**Vash1 – Tubulinyl-Tyr carboxypeptidase 1 in Mus musculus**

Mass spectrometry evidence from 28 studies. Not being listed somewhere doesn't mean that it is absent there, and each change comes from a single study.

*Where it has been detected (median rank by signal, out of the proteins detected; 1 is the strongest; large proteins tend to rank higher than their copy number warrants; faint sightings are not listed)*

* primary neurons  no. 2600 of 9200 (1 study)
* embryonic cerebral cortex  no. 2700 of 6200 (2 studies, 2700 to 2800)
* cortical neurons  no. 3400 of 6900 (3 studies, 2900 to 4000)
* cortex  no. 3400 of 6700 (1 study)
* cortical neurons (Mus musculus with West Nile virus)  no. 3100 of 4800 (1 study)
* retina  no. 3600 of 6500 (2 studies, 3300 to 3800)
* hippocampus  no. 4000 of 7200 (4 studies, 2900 to 4900)
* midbrain  no. 3500 of 5100 (1 study)
* sciatic nerve  no. 4300 of 7000 (3 studies, 3000 to 4500)
* spinal cord stem cell cultures  no. 4600 of 7700 (1 study)
* brain  no. 5100 of 8600 (2 studies, 4200 to 6000)
* hippocampal neurons  no. 4900 of 8000 (1 study)
* microglia  no. 5000 of 7400 (1 study)
* cerebral cortex  no. 5600 of 8600 (1 study)
* lung  no. 6800 of 9700 (1 study)

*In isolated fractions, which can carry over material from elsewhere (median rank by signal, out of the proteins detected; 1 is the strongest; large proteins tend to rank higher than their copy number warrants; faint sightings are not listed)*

* brain microvessels, microvascular fragments  no. 800 of 9100 (1 study)

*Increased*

* HPRT1 DsiRNA lipid nanoparticles vs no lipid nanoparticles, wild type [liver of mice]: 7x (n=3)

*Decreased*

* 4 weeks vs 1 week of age [brain of C57BL/6J mice]: 3.9x (n=9)
* Slc6a6 (TauT) knockout vs wild type [Lin-negative leukemia stem cells sorted from spleens of leukemic mice]: 1.9x (n=5)
* bleomycin (21 days) vs PBS, in wild type [lung of adult C57BL/6J mice]: 1.4x (n=3)